At1g23100, Protein groES in Arabidopsis thaliana [AT1G23100]

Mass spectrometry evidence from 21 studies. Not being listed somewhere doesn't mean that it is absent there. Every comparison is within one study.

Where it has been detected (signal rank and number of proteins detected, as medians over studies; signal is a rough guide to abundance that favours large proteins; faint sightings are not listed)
  cell suspension culture  rank 420 of 4800 (1 study)
  cultured cells  rank 820 of 3500 (3 studies, 59 to 1600)
  embryo  rank 620 of 1900 (1 study)
  whole plant  rank 1700 of 4900 (3 studies, 1600 to 1900)
  seedling  rank 1900 of 4300 (7 studies, 940 to 2600)
  seed  rank 4000 of 7800 (1 study)

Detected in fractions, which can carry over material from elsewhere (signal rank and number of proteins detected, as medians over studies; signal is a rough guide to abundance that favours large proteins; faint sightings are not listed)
  germinating seed, heat-stable proteome  rank 140 of 490 (1 study)

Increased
  seeds of Arabidopsis thaliana accession Col-0; imbibed (48 h) vs after-ripened seeds, monosomal fraction: 4.2× (n=3)
  seeds of Arabidopsis thaliana accession Cvi-0; imbibed (48 h) vs after-ripened seeds, monosomal fraction: 2.8× (n=3)
  seedlings of Arabidopsis thaliana Col-0; 150 mM NaCl for 2 days vs untreated, in Col-0: quantified only in Col-0 salt (n=3)

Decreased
  whole seedlings of Arabidopsis thaliana Col-0 grown 3 days in the dark; 72 h white light vs 0 h (etiolated): 1.7× (n=3)
  whole seedlings of Arabidopsis thaliana Col-0 grown 3 days in the dark; 96 h white light vs 0 h (etiolated): 1.6× (n=3)

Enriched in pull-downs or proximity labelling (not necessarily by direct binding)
  mitochondria from flower buds of Arabidopsis thaliana expressing the IMTACT construct; IMTACT affinity-purified vs crude mitochondrial fraction, flower buds: 2.7× (n=4)
  streptavidin pull-downs of mitochondria from Arabidopsis thaliana root cell cultures; MTF BirA mitochondrial pull-down vs wild-type control pull-down: 2.8× (n=3)
  mRACE affinity purifications from Arabidopsis thaliana root cultures; mRACE pull-down of MTF-labelled mitochondria vs wild-type negative control, root cultures: 2.9× (n=3)
  mRACE affinity purifications from seedlings of Arabidopsis thaliana; mRACE pull-down of MTF-labelled mitochondria vs wild-type negative control, seedlings: 2.9× (n=4)